# Pseudomonas putida spuB Glutamylpolyamine synthetase

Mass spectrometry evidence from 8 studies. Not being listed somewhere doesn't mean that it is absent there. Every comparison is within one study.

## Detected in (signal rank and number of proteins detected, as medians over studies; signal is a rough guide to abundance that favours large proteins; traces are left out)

* cultured cells: #560 of 2100 (8 studies, middle half 450 to 710)

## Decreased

* Pseudomonas putida KT2440 CRISPRi strains engineered for isoprenol production; CRISPRi PP_0368+PP_0528+PP_0812 vs control strain: 1.6× (n=3)
* Pseudomonas putida KT2440 CRISPRi strains engineered for isoprenol production; CRISPRi PP_0368+PP_0751+PP_0812+PP_0815 vs control strain: 1.6× (n=3)
* Pseudomonas putida KT2440 CRISPRi strains engineered for isoprenol production; CRISPRi PP_0368+PP_0751+PP_0812 vs control strain: 2× (n=3)
* Pseudomonas putida KT2440 CRISPRi strains engineered for isoprenol production; CRISPRi PP_0368+PP_0751+PP_0813 vs control strain: 1.6× (n=3); this study has 9 more such comparisons